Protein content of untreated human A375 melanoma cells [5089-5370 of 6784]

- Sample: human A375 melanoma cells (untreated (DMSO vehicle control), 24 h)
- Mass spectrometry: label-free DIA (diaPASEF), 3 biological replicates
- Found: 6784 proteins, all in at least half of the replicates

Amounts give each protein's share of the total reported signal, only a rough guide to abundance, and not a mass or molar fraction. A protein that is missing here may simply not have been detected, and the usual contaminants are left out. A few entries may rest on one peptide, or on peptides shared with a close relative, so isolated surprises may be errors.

| rank | gene name | accession | description | abundance (ppm) | seen in |
| --- | --- | --- | --- | --- | --- |
| 5089 | CAMK4 | Q16566 | Calcium/calmodulin-dependent protein kinase type IV | 16 | 3/3 |
| 5090 | HERC2 | O95714 | E3 ubiquitin-protein ligase HERC2 | 16 | 3/3 |
| 5091 | SELENOS | Q9BQE4 | Selenoprotein S | 16 | 3/3 |
| 5092 | COG1 | Q8WTW3 | Conserved oligomeric Golgi complex subunit 1 | 16 | 3/3 |
| 5093 | SFN | P31947 | 14-3-3 protein sigma | 16 | 3/3 |
| 5094 | ARPC1A | Q92747 | Actin-related protein 2/3 complex subunit 1A | 16 | 3/3 |
| 5095 | RBPMS2 | Q6ZRY4 | RNA-binding protein with multiple splicing 2 | 16 | 3/3 |
| 5096 | TTC39C | Q8N584 | Tetratricopeptide repeat protein 39C | 16 | 3/3 |
| 5097 | BECN1 | Q14457 | Beclin-1 | 16 | 3/3 |
| 5098 | ANO6 | Q4KMQ2 | Anoctamin-6 | 16 | 3/3 |
| 5099 | FLRT3 | Q9NZU0 | Leucine-rich repeat transmembrane protein FLRT3 | 16 | 3/3 |
| 5100 | TUBGCP4 | Q9UGJ1 | Gamma-tubulin complex component 4 | 16 | 3/3 |
| 5101 | RPS6KA4 | O75676 | Ribosomal protein S6 kinase alpha-4 | 16 | 3/3 |
| 5102 | PNPLA2 | Q96AD5 | Patatin-like phospholipase domain-containing protein 2 | 16 | 3/3 |
| 5103 | NFATC3 | Q12968 | Nuclear factor of activated T-cells, cytoplasmic 3 | 16 | 3/3 |
| 5104 | SAMD4B | Q5PRF9 | Protein Smaug homolog 2 | 16 | 3/3 |
| 5105 | GLUL | P15104 | Glutamine synthetase | 16 | 2/3 |
| 5106 | UBN2 | Q6ZU65 | Ubinuclein-2 | 16 | 3/3 |
| 5107 | ECD | O95905 | Protein ecdysoneless homolog | 16 | 3/3 |
| 5108 | KLHDC2 | Q9Y2U9 | Kelch domain-containing protein 2 | 16 | 3/3 |
| 5109 | MRPL20 | Q9BYC9 | Large ribosomal subunit protein bL20m | 16 | 3/3 |
| 5110 | TTC5 | Q8N0Z6 | Tetratricopeptide repeat protein 5 | 16 | 3/3 |
| 5111 | SWSAP1 | Q6NVH7 | ATPase SWSAP1 | 16 | 3/3 |
| 5112 | C1GALT1C1 | Q96EU7 | C1GALT1-specific chaperone 1 | 16 | 3/3 |
| 5113 | NSD1 | Q96L73 | Histone-lysine N-methyltransferase, H3 lysine-36 specific | 16 | 3/3 |
| 5114 | KAT7 | O95251 | Histone acetyltransferase KAT7 | 16 | 3/3 |
| 5115 | TRIT1 | Q9H3H1 | tRNA dimethylallyltransferase | 16 | 3/3 |
| 5116 | CDR2L | Q86X02 | Cerebellar degeneration-related protein 2-like | 16 | 3/3 |
| 5117 | KANSL1 | Q7Z3B3 | KAT8 regulatory NSL complex subunit 1 | 16 | 3/3 |
| 5118 | RREB1 | Q92766 | Ras-responsive element-binding protein 1 | 16 | 3/3 |
| 5119 | ISOC2 | Q96AB3 | Isochorismatase domain-containing protein 2 | 16 | 3/3 |
| 5120 | SPTBN4 | Q9H254 | Spectrin beta chain, non-erythrocytic 4 | 16 | 3/3 |
| 5121 | ISYNA1 | Q9NPH2 | Inositol-3-phosphate synthase 1 | 16 | 3/3 |
| 5122 | LYSMD3 | Q7Z3D4 | LysM and putative peptidoglycan-binding domain-containing protein 3 | 16 | 2/3 |
| 5123 | GGA2 | Q9UJY4 | ADP-ribosylation factor-binding protein GGA2 | 16 | 3/3 |
| 5124 | SLC31A1 | O15431 | High affinity copper uptake protein 1 | 16 | 3/3 |
| 5125 | PROSER3 | Q2NL68 | Proline and serine-rich protein 3 | 16 | 3/3 |
| 5126 | CACNA2D1 | P54289 | Voltage-dependent calcium channel subunit alpha-2/delta-1 | 16 | 3/3 |
| 5127 | ZC3H7B | Q9UGR2 | Zinc finger CCCH domain-containing protein 7B | 16 | 3/3 |
| 5128 | SMCR8 | Q8TEV9 | Guanine nucleotide exchange protein SMCR8 | 16 | 3/3 |
| 5129 | NEDD1 | Q8NHV4 | Protein NEDD1 | 16 | 3/3 |
| 5130 | MRTFA | Q969V6 | Myocardin-related transcription factor A | 16 | 3/3 |
| 5131 | CREBBP | Q92793 | CREB-binding protein | 16 | 3/3 |
| 5132 | COMMD1 | Q8N668 | COMM domain-containing protein 1 | 16 | 3/3 |
| 5133 | SDC2 | P34741 | Syndecan-2 | 16 | 3/3 |
| 5134 | DNAAF10 | Q96MX6 | Dynein axonemal assembly factor 10 | 16 | 3/3 |
| 5135 | ZNF691 | Q5VV52 | Zinc finger protein 691 | 16 | 3/3 |
| 5136 | BCORL1 | Q5H9F3 | BCL-6 corepressor-like protein 1 | 16 | 3/3 |
| 5137 | VWA8 | A3KMH1 | von Willebrand factor A domain-containing protein 8 | 16 | 3/3 |
| 5138 | MAML3 | Q96JK9 | Mastermind-like protein 3 | 16 | 3/3 |
| 5139 | DECR2 | Q9NUI1 | Peroxisomal 2,4-dienoyl-CoA reductase [(3E)-enoyl-CoA-producing] | 16 | 3/3 |
| 5140 | MCU | Q8NE86 | Calcium uniporter protein, mitochondrial | 16 | 3/3 |
| 5141 | DYM | Q7RTS9 | Dymeclin | 16 | 3/3 |
| 5142 | GPT2 | Q8TD30 | Alanine aminotransferase 2 | 16 | 3/3 |
| 5143 | PTRH2 | Q9Y3E5 | Peptidyl-tRNA hydrolase 2, mitochondrial | 16 | 3/3 |
| 5144 | ITPKC | Q96DU7 | Inositol-trisphosphate 3-kinase C | 16 | 3/3 |
| 5145 | MTMR1 | Q13613 | Phosphatidylinositol-3-phosphate phosphatase MTMR1 | 16 | 3/3 |
| 5146 | PTGR2 | Q8N8N7 | Prostaglandin reductase 2 | 16 | 2/3 |
| 5147 | ZNF524 | Q96C55 | Zinc finger protein 524 | 16 | 3/3 |
| 5148 | ORC4 | O43929 | Origin recognition complex subunit 4 | 16 | 3/3 |
| 5149 | FUT11 | Q495W5 | GDP-fucose protein O-fucosyltransferase 4 | 16 | 3/3 |
| 5150 | MCL1 | Q07820 | Induced myeloid leukemia cell differentiation protein Mcl-1 | 16 | 3/3 |
| 5151 | SYDE1 | Q6ZW31 | Rho GTPase-activating protein SYDE1 | 16 | 3/3 |
| 5152 | RABL3 | Q5HYI8 | Rab-like protein 3 | 16 | 2/3 |
| 5153 | UXS1 | Q8NBZ7 | UDP-glucuronic acid decarboxylase 1 | 16 | 3/3 |
| 5154 | MEN1 | O00255 | Menin | 16 | 3/3 |
| 5155 | H6PD | O95479 | GDH/6PGL endoplasmic bifunctional protein | 16 | 3/3 |
| 5156 | HIF1AN | Q9NWT6 | Hypoxia-inducible factor 1-alpha inhibitor | 16 | 3/3 |
| 5157 | RLF | Q13129 | Zinc finger protein Rlf | 16 | 3/3 |
| 5158 | NCAPD3 | P42695 | Condensin-2 complex subunit D3 | 16 | 3/3 |
| 5159 | SGPL1 | O95470 | Sphingosine-1-phosphate lyase 1 | 16 | 3/3 |
| 5160 | ZFHX3 | Q15911 | Zinc finger homeobox protein 3 | 16 | 3/3 |
| 5161 | POLG | P54098 | DNA polymerase subunit gamma-1 | 16 | 3/3 |
| 5162 | AGAP3 | Q96P47 | Arf-GAP with GTPase, ANK repeat and PH domain-containing protein 3 | 16 | 3/3 |
| 5163 | TRIM32 | Q13049 | E3 ubiquitin-protein ligase TRIM32 | 16 | 3/3 |
| 5164 | ARMCX5 | Q6P1M9 | Armadillo repeat-containing X-linked protein 5 | 16 | 3/3 |
| 5165 | RPL35A | P18077 | Large ribosomal subunit protein eL33 | 16 | 3/3 |
| 5166 | DENND4A | Q7Z401 | C-myc promoter-binding protein | 16 | 3/3 |
| 5167 | L3HYPDH | Q96EM0 | Trans-3-hydroxy-L-proline dehydratase | 16 | 3/3 |
| 5168 | KCTD9 | Q7L273 | BTB/POZ domain-containing protein KCTD9 | 16 | 3/3 |
| 5169 | GAS7 | O60861 | Growth arrest-specific protein 7 | 16 | 3/3 |
| 5170 | FBXO22 | Q8NEZ5 | F-box only protein 22 | 16 | 3/3 |
| 5171 | C2orf68 | Q2NKX9 | UPF0561 protein C2orf68 | 16 | 3/3 |
| 5172 | GNG7 | O60262 | Guanine nucleotide-binding protein G(I)/G(S)/G(O) subunit gamma-7 | 16 | 3/3 |
| 5173 | CEP97 | Q8IW35 | Centrosomal protein of 97 kDa | 16 | 3/3 |
| 5174 | DIS3L2 | Q8IYB7 | DIS3-like exonuclease 2 | 16 | 3/3 |
| 5175 | ARAF | P10398 | Serine/threonine-protein kinase A-Raf | 16 | 3/3 |
| 5176 | PSMG3 | Q9BT73 | Proteasome assembly chaperone 3 | 16 | 3/3 |
| 5177 | TSKU | Q8WUA8 | Tsukushi | 16 | 3/3 |
| 5178 | FIRRM | Q9NSG2 | FIGNL1-interacting regulator of recombination and mitosis | 16 | 3/3 |
| 5179 | MVD | P53602 | Diphosphomevalonate decarboxylase | 16 | 3/3 |
| 5180 | GLMN | Q92990 | Glomulin | 16 | 3/3 |
| 5181 | FAM20B | O75063 | Glycosaminoglycan xylosylkinase | 16 | 3/3 |
| 5182 | EMC9 | Q9Y3B6 | ER membrane protein complex subunit 9 | 16 | 3/3 |
| 5183 | ELOVL5 | Q9NYP7 | Very long chain fatty acid elongase 5 | 16 | 3/3 |
| 5184 | ALG13 | Q9NP73 | UDP-N-acetylglucosamine transferase subunit ALG13 | 16 | 3/3 |
| 5185 | SLC35F6 | Q8N357 | Solute carrier family 35 member F6 | 16 | 3/3 |
| 5186 | CMIP | Q8IY22 | C-Maf-inducing protein | 16 | 3/3 |
| 5187 | RDH10 | Q8IZV5 | Retinol dehydrogenase 10 | 16 | 3/3 |
| 5188 | TSEN2 | Q8NCE0 | tRNA-splicing endonuclease subunit Sen2 | 15 | 3/3 |
| 5189 | MARCHF7 | Q9H992 | E3 ubiquitin-protein ligase MARCHF7 | 15 | 3/3 |
| 5190 | ERI3 | O43414 | ERI1 exoribonuclease 3 | 15 | 3/3 |
| 5191 | MAN1B1 | Q9UKM7 | Endoplasmic reticulum mannosyl-oligosaccharide 1,2-alpha-mannosidase | 15 | 3/3 |
| 5192 | POLR3E | Q9NVU0 | DNA-directed RNA polymerase III subunit RPC5 | 15 | 3/3 |
| 5193 | SETDB1 | Q15047 | Histone-lysine N-methyltransferase SETDB1 | 15 | 3/3 |
| 5194 | TBRG1 | Q3YBR2 | Transforming growth factor beta regulator 1 | 15 | 3/3 |
| 5195 | SERINC1 | Q9NRX5 | Serine incorporator 1 | 15 | 3/3 |
| 5196 | RGP1 | Q92546 | RAB6A-GEF complex partner protein 2 | 15 | 3/3 |
| 5197 | NAV1 | Q8NEY1 | Neuron navigator 1 | 15 | 3/3 |
| 5198 | CENPV | Q7Z7K6 | Centromere protein V | 15 | 3/3 |
| 5199 | CROCC2 | H7BZ55 | Ciliary rootlet coiled-coil protein 2 | 15 | 2/3 |
| 5200 | NUDT16 | Q96DE0 | U8 snoRNA-decapping enzyme | 15 | 2/3 |
| 5201 | ATE1 | O95260 | Arginyl-tRNA--protein transferase 1 | 15 | 3/3 |
| 5202 | EEFSEC | P57772 | Selenocysteine-specific elongation factor | 15 | 3/3 |
| 5203 | EEF1AKMT2 | Q5JPI9 | EEF1A lysine methyltransferase 2 | 15 | 3/3 |
| 5204 | FASTKD2 | Q9NYY8 | FAST kinase domain-containing protein 2, mitochondrial | 15 | 3/3 |
| 5205 | FBXL4 | Q9UKA2 | F-box/LRR-repeat protein 4 | 15 | 3/3 |
| 5206 | VPS37A | Q8NEZ2 | Vacuolar protein sorting-associated protein 37A | 15 | 3/3 |
| 5207 | DLGAP1 | O14490 | Disks large-associated protein 1 | 15 | 2/3 |
| 5208 | TXNRD2 | Q9NNW7 | Thioredoxin reductase 2, mitochondrial | 15 | 3/3 |
| 5209 | GINM1 | Q9NU53 | Glycoprotein integral membrane protein 1 | 15 | 3/3 |
| 5210 | PPP2R2D | Q66LE6 | Serine/threonine-protein phosphatase 2A 55 kDa regulatory subunit B delta isoform | 15 | 3/3 |
| 5211 | HAUS7 | Q99871 | HAUS augmin-like complex subunit 7 | 15 | 3/3 |
| 5212 | KIF15 | Q9NS87 | Kinesin-like protein KIF15 | 15 | 3/3 |
| 5213 | AVL9 | Q8NBF6 | Late secretory pathway protein AVL9 homolog | 15 | 3/3 |
| 5214 | TASOR2 | Q5VWN6 | Protein TASOR 2 | 15 | 3/3 |
| 5215 | TAB3 | Q8N5C8 | TGF-beta-activated kinase 1 and MAP3K7-binding protein 3 | 15 | 3/3 |
| 5216 | PCCB | P05166 | Propionyl-CoA carboxylase beta chain, mitochondrial | 15 | 3/3 |
| 5217 | COMMD3 | Q9UBI1 | COMM domain-containing protein 3 | 15 | 3/3 |
| 5218 | TOPBP1 | Q92547 | DNA topoisomerase 2-binding protein 1 | 15 | 3/3 |
| 5219 | C9orf40 | Q8IXQ3 | Uncharacterized protein C9orf40 | 15 | 3/3 |
| 5220 | JPH1 | Q9HDC5 | Junctophilin-1 | 15 | 3/3 |
| 5221 | ASF1B | Q9NVP2 | Histone chaperone ASF1B | 15 | 3/3 |
| 5222 | MGAT2 | Q10469 | Alpha-1,6-mannosyl-glycoprotein 2-beta-N-acetylglucosaminyltransferase | 15 | 3/3 |
| 5223 | NFRKB | Q6P4R8 | Nuclear factor related to kappa-B-binding protein | 15 | 3/3 |
| 5224 | CIAO3 | Q9H6Q4 | Cytosolic iron-sulfur assembly component 3 | 15 | 3/3 |
| 5225 | TRABD | Q9H4I3 | TraB domain-containing protein | 15 | 3/3 |
| 5226 | SLC39A14 | Q15043 | Metal cation symporter ZIP14 | 15 | 3/3 |
| 5227 | OSMR | Q99650 | Oncostatin-M-specific receptor subunit beta | 15 | 3/3 |
| 5228 | IQSEC1 | Q6DN90 | IQ motif and SEC7 domain-containing protein 1 | 15 | 3/3 |
| 5229 | CFAP97 | Q9P2B7 | Cilia- and flagella-associated protein 97 | 15 | 3/3 |
| 5230 | ZNF281 | Q9Y2X9 | Zinc finger protein 281 | 15 | 3/3 |
| 5231 | PANK2 | Q9BZ23 | Pantothenate kinase 2, mitochondrial | 15 | 3/3 |
| 5232 | AMZ2 | Q86W34 | Archaemetzincin-2 | 15 | 3/3 |
| 5233 | DPCD | Q9BVM2 | Protein DPCD | 15 | 2/3 |
| 5234 | NOL9 | Q5SY16 | Polynucleotide 5'-hydroxyl-kinase NOL9 | 15 | 3/3 |
| 5235 | VAMP3 | Q15836 | Vesicle-associated membrane protein 3 | 15 | 3/3 |
| 5236 | MFN2 | O95140 | Mitofusin-2 | 15 | 3/3 |
| 5237 | ZFX | P17010 | Zinc finger X-chromosomal protein | 15 | 3/3 |
| 5238 | RAB20 | Q9NX57 | Ras-related protein Rab-20 | 15 | 2/3 |
| 5239 | SELENOT | P62341 | Thioredoxin reductase-like selenoprotein T | 15 | 3/3 |
| 5240 | ICE1 | Q9Y2F5 | Little elongation complex subunit 1 | 15 | 3/3 |
| 5241 | CDC20 | Q12834 | Cell division cycle protein 20 homolog | 15 | 3/3 |
| 5242 | R3HCC1L | Q7Z5L2 | Coiled-coil domain-containing protein R3HCC1L | 15 | 3/3 |
| 5243 | TBX2 | Q13207 | T-box transcription factor TBX2 | 15 | 3/3 |
| 5244 | HTATIP2 | Q9BUP3 | Protein HTATIP2 | 15 | 3/3 |
| 5245 | EYA3 | Q99504 | Protein phosphatase EYA3 | 15 | 3/3 |
| 5246 | P3H4 | Q92791 | Endoplasmic reticulum protein SC65 | 15 | 3/3 |
| 5247 | SLC44A2 | Q8IWA5 | Choline transporter-like protein 2 | 15 | 3/3 |
| 5248 | ACAP2 | Q15057 | Arf-GAP with coiled-coil, ANK repeat and PH domain-containing protein 2 | 15 | 3/3 |
| 5249 | MARK3 | P27448 | MAP/microtubule affinity-regulating kinase 3 | 15 | 3/3 |
| 5250 | PKNOX1 | P55347 | Homeobox protein PKNOX1 | 15 | 3/3 |
| 5251 | ACTR10 | Q9NZ32 | Actin-related protein 10 | 15 | 3/3 |
| 5252 | NID1 | P14543 | Nidogen-1 | 15 | 3/3 |
| 5253 | SP3 | Q02447 | Transcription factor Sp3 | 15 | 3/3 |
| 5254 | CTIF | O43310 | CBP80/20-dependent translation initiation factor | 15 | 3/3 |
| 5255 | RBM47 | A0AV96 | RNA-binding protein 47 | 15 | 3/3 |
| 5256 | ELAVL2 | Q12926 | ELAV-like protein 2 | 15 | 3/3 |
| 5257 | TCEA2 | Q15560 | Transcription elongation factor A protein 2 | 15 | 3/3 |
| 5258 | PPP1R3D | O95685 | Protein phosphatase 1 regulatory subunit 3D | 15 | 3/3 |
| 5259 | TMEM205 | Q6UW68 | Transmembrane protein 205 | 15 | 3/3 |
| 5260 | MTPAP | Q9NVV4 | Poly(A) RNA polymerase, mitochondrial | 15 | 3/3 |
| 5261 | ACAD8 | Q9UKU7 | Isobutyryl-CoA dehydrogenase, mitochondrial | 15 | 3/3 |
| 5262 | NECTIN2 | Q92692 | Nectin-2 | 15 | 3/3 |
| 5263 | B4GALT5 | O43286 | Beta-1,4-galactosyltransferase 5 | 15 | 3/3 |
| 5264 | RAB43 | Q86YS6 | Ras-related protein Rab-43 | 15 | 3/3 |
| 5265 | RNF34 | Q969K3 | E3 ubiquitin-protein ligase RNF34 | 15 | 3/3 |
| 5266 | LIAS | O43766 | Lipoyl synthase, mitochondrial | 15 | 3/3 |
| 5267 | GFUS | Q13630 | GDP-L-fucose synthase | 15 | 3/3 |
| 5268 | ZNHIT6 | Q9NWK9 | Box C/D snoRNA protein 1 | 15 | 3/3 |
| 5269 | SLX4 | Q8IY92 | Structure-specific endonuclease subunit SLX4 | 15 | 3/3 |
| 5270 | EXOC8 | Q8IYI6 | Exocyst complex component 8 | 15 | 3/3 |
| 5271 | YIPF4 | Q9BSR8 | Protein YIPF4 | 15 | 3/3 |
| 5272 | VANGL1 | Q8TAA9 | Vang-like protein 1 | 15 | 3/3 |
| 5273 | PIAS4 | Q8N2W9 | E3 SUMO-protein ligase PIAS4 | 15 | 3/3 |
| 5274 | SCLY | Q96I15 | Selenocysteine lyase | 15 | 3/3 |
| 5275 | PBX2 | P40425 | Pre-B-cell leukemia transcription factor 2 | 15 | 3/3 |
| 5276 | SV2A | Q7L0J3 | Synaptic vesicle glycoprotein 2A | 15 | 3/3 |
| 5277 | ELF2 | Q15723 | ETS-related transcription factor Elf-2 | 15 | 3/3 |
| 5278 | PDE6D | O43924 | Retinal rod rhodopsin-sensitive cGMP 3',5'-cyclic phosphodiesterase subunit delta | 15 | 3/3 |
| 5279 | SLC12A9 | Q9BXP2 | Solute carrier family 12 member 9 | 15 | 3/3 |
| 5280 | SEC61G | P60059 | Protein transport protein Sec61 subunit gamma | 15 | 3/3 |
| 5281 | ABHD16A | O95870 | Phosphatidylserine lipase ABHD16A | 15 | 3/3 |
| 5282 | GPN3 | Q9UHW5 | GPN-loop GTPase 3 | 15 | 3/3 |
| 5283 | PAM | P19021 | Peptidyl-glycine alpha-amidating monooxygenase | 15 | 3/3 |
| 5284 | XPC | Q01831 | DNA repair protein complementing XP-C cells | 15 | 3/3 |
| 5285 | ARFGAP3 | Q9NP61 | ADP-ribosylation factor GTPase-activating protein 3 | 15 | 3/3 |
| 5286 | SMG7 | Q92540 | Nonsense-mediated mRNA decay factor SMG7 | 15 | 3/3 |
| 5287 | FOXO1 | Q12778 | Forkhead box protein O1 | 15 | 3/3 |
| 5288 | APPL2 | Q8NEU8 | DCC-interacting protein 13-beta | 15 | 3/3 |
| 5289 | ANKRD13B | Q86YJ7 | Ankyrin repeat domain-containing protein 13B | 15 | 3/3 |
| 5290 | RMND5A | Q9H871 | E3 ubiquitin-protein transferase RMND5A | 15 | 3/3 |
| 5291 | PAPOLG | Q9BWT3 | Poly(A) polymerase gamma | 15 | 3/3 |
| 5292 | IPO11 | Q9UI26 | Importin-11 | 15 | 3/3 |
| 5293 | TRAPPC12 | Q8WVT3 | Trafficking protein particle complex subunit 12 | 15 | 3/3 |
| 5294 | LRBA | P50851 | Lipopolysaccharide-responsive and beige-like anchor protein | 15 | 3/3 |
| 5295 | UCKL1 | Q9NWZ5 | Uridine-cytidine kinase-like 1 | 15 | 3/3 |
| 5296 | PDIA5 | Q14554 | Protein disulfide-isomerase A5 | 15 | 3/3 |
| 5297 | FNDC3A | Q9Y2H6 | Fibronectin type-III domain-containing protein 3A | 15 | 3/3 |
| 5298 | SBF1 | O95248 | Myotubularin-related protein 5 | 15 | 3/3 |
| 5299 | NRIP1 | P48552 | Nuclear receptor-interacting protein 1 | 15 | 3/3 |
| 5300 | SYNE1 | Q8NF91 | Nesprin-1 | 15 | 3/3 |
| 5301 | ABCG2 | Q9UNQ0 | Broad substrate specificity ATP-binding cassette transporter ABCG2 | 14 | 3/3 |
| 5302 | SLC7A11 | Q9UPY5 | Cystine/glutamate transporter | 14 | 3/3 |
| 5303 | CEP57 | Q86XR8 | Centrosomal protein of 57 kDa | 14 | 3/3 |
| 5304 | DHRS7 | Q9Y394 | Dehydrogenase/reductase SDR family member 7 | 14 | 3/3 |
| 5305 | AP2S1 | P53680 | AP-2 complex subunit sigma | 14 | 3/3 |
| 5306 | RBSN | Q9H1K0 | Rabenosyn-5 | 14 | 3/3 |
| 5307 | PPP1R14C | Q8TAE6 | Protein phosphatase 1 regulatory subunit 14C | 14 | 3/3 |
| 5308 | RNF31 | Q96EP0 | E3 ubiquitin-protein ligase RNF31 | 14 | 3/3 |
| 5309 | RETSAT | Q6NUM9 | All-trans-retinol 13,14-reductase | 14 | 3/3 |
| 5310 | MAP2K7 | O14733 | Dual specificity mitogen-activated protein kinase kinase 7 | 14 | 3/3 |
| 5311 | AKAP10 | O43572 | A-kinase anchor protein 10, mitochondrial | 14 | 3/3 |
| 5312 | LRRC8D | Q7L1W4 | Volume-regulated anion channel subunit LRRC8D | 14 | 3/3 |
| 5313 | UMAD1 | C9J7I0 | UBAP1-MVB12-associated (UMA)-domain containing protein 1 | 14 | 3/3 |
| 5314 | TBL1X | O60907 | F-box-like/WD repeat-containing protein TBL1X | 14 | 3/3 |
| 5315 | TADA1 | Q96BN2 | Transcriptional adapter 1 | 14 | 3/3 |
| 5316 | IFITM3 | Q01628 | Interferon-induced transmembrane protein 3 | 14 | 3/3 |
| 5317 | KAT6A | Q92794 | Histone acetyltransferase KAT6A | 14 | 3/3 |
| 5318 | FCHO2 | Q0JRZ9 | F-BAR domain only protein 2 | 14 | 3/3 |
| 5319 | BOLA3 | Q53S33 | BolA-like protein 3 | 14 | 3/3 |
| 5320 | UVRAG | Q9P2Y5 | UV radiation resistance-associated gene protein | 14 | 3/3 |
| 5321 | PPP1R13L | Q8WUF5 | RelA-associated inhibitor | 14 | 3/3 |
| 5322 | YJU2B | P13994 | Probable splicing factor YJU2B | 14 | 3/3 |
| 5323 | RUSF1 | Q96GQ5 | RUS family member 1 | 14 | 3/3 |
| 5324 | ZFP91 | Q96JP5 | E3 ubiquitin-protein ligase ZFP91 | 14 | 3/3 |
| 5325 | HIBCH | Q6NVY1 | 3-hydroxyisobutyryl-CoA hydrolase, mitochondrial | 14 | 3/3 |
| 5326 | ARRB2 | P32121 | Beta-arrestin-2 | 14 | 3/3 |
| 5327 | PARP12 | Q9H0J9 | Protein mono-ADP-ribosyltransferase PARP12 | 14 | 3/3 |
| 5328 | SSR1 | P43307 | Translocon-associated protein subunit alpha | 14 | 3/3 |
| 5329 | HYLS1 | Q96M11 | Centriolar and ciliogenesis-associated protein HYLS1 | 14 | 3/3 |
| 5330 | URB1 | O60287 | Nucleolar pre-ribosomal-associated protein 1 | 14 | 3/3 |
| 5331 | FRMD8 | Q9BZ67 | FERM domain-containing protein 8 | 14 | 3/3 |
| 5332 | PDPK1 | O15530 | 3-phosphoinositide-dependent protein kinase 1 | 14 | 3/3 |
| 5333 | YES1 | P07947 | Tyrosine-protein kinase Yes | 14 | 3/3 |
| 5334 | FASTKD3 | Q14CZ7 | FAST kinase domain-containing protein 3, mitochondrial | 14 | 3/3 |
| 5335 | PHF19 | Q5T6S3 | PHD finger protein 19 | 14 | 3/3 |
| 5336 | PMS2 | P54278 | Mismatch repair endonuclease PMS2 | 14 | 3/3 |
| 5337 | LIMS1 | P48059 | LIM and senescent cell antigen-like-containing domain protein 1 | 14 | 3/3 |
| 5338 | POTEJ | P0CG39 | POTE ankyrin domain family member J | 14 | 3/3 |
| 5339 | WDR4 | P57081 | tRNA (guanine-N(7)-)-methyltransferase non-catalytic subunit WDR4 | 14 | 3/3 |
| 5340 | SMYD3 | Q9H7B4 | Histone-lysine N-methyltransferase SMYD3 | 14 | 3/3 |
| 5341 | APOBEC3F | Q8IUX4 | DNA dC->dU-editing enzyme APOBEC-3F | 14 | 3/3 |
| 5342 | WDR47 | O94967 | WD repeat-containing protein 47 | 14 | 3/3 |
| 5343 | TBC1D24 | Q9ULP9 | TBC1 domain family member 24 | 14 | 3/3 |
| 5344 | ALMS1 | Q8TCU4 | Centrosome-associated protein ALMS1 | 14 | 3/3 |
| 5345 | SH3BP5 | O60239 | SH3 domain-binding protein 5 | 14 | 3/3 |
| 5346 | ARHGEF18 | Q6ZSZ5 | Rho guanine nucleotide exchange factor 18 | 14 | 3/3 |
| 5347 | ZNF446 | Q9NWS9 | Zinc finger protein 446 | 14 | 3/3 |
| 5348 | THEM6 | Q8WUY1 | Protein THEM6 | 14 | 3/3 |
| 5349 | SLC7A5 | Q01650 | Large neutral amino acids transporter small subunit 1 | 14 | 3/3 |
| 5350 | NIT1 | Q86X76 | Deaminated glutathione amidase | 14 | 3/3 |
| 5351 | PAFAH2 | Q99487 | Platelet-activating factor acetylhydrolase 2, cytoplasmic | 14 | 3/3 |
| 5352 | MAPDA | Q6DHV7 | N6-Methyl-AMP deaminase | 14 | 3/3 |
| 5353 | ARMC1 | Q9NVT9 | Armadillo repeat-containing protein 1 | 14 | 3/3 |
| 5354 | MTM1 | Q13496 | Myotubularin | 14 | 3/3 |
| 5355 | RASA3 | Q14644 | Ras GTPase-activating protein 3 | 14 | 3/3 |
| 5356 | REL | Q04864 | Proto-oncogene c-Rel | 14 | 3/3 |
| 5357 | MAN2A2 | P49641 | Alpha-mannosidase 2x | 14 | 3/3 |
| 5358 | MAGT1 | Q9H0U3 | Dolichyl-diphosphooligosaccharide--protein glycosyltransferase subunit MAGT1 | 14 | 3/3 |
| 5359 | FNDC3B | Q53EP0 | Fibronectin type III domain-containing protein 3B | 14 | 3/3 |
| 5360 | SEMA3C | Q99985 | Semaphorin-3C | 14 | 3/3 |
| 5361 | RESF1 | Q9HCM1 | Retroelement silencing factor 1 | 14 | 3/3 |
| 5362 | UQCC5 | Q8WVI0 | Ubiquinol-cytochrome c reductase complex assembly factor 5 | 14 | 2/3 |
| 5363 | HYCC1 | Q9BYI3 | Hyccin | 14 | 3/3 |
| 5364 | POLG2 | Q9UHN1 | DNA polymerase subunit gamma-2 | 14 | 3/3 |
| 5365 | MLKL | Q8NB16 | Mixed lineage kinase domain-like protein | 14 | 3/3 |
| 5366 | MRC2 | Q9UBG0 | C-type mannose receptor 2 | 14 | 3/3 |
| 5367 | MOCS3 | O95396 | Adenylyltransferase and sulfurtransferase MOCS3 | 14 | 3/3 |
| 5368 | TCIRG1 | Q13488 | V-type proton ATPase 116 kDa subunit a 3 | 14 | 3/3 |
| 5369 | MDP1 | Q86V88 | Magnesium-dependent phosphatase 1 | 14 | 3/3 |
| 5370 | KLHL26 | Q53HC5 | Kelch-like protein 26 | 14 | 3/3 |